**TGGT1_263320 Uncharacterized protein, Toxoplasma gondii**

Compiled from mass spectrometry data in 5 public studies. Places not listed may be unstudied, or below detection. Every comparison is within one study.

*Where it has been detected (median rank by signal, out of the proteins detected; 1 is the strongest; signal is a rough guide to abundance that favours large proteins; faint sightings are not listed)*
  tachyzoites [rank 440 of 4400 (3 studies, 300 to 530)]
  cultured cells [rank 560 of 2600 (1 study)]

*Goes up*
  cultured human cells | Toxoplasma gondii infection vs uninfected | quantified only in infected (n=6)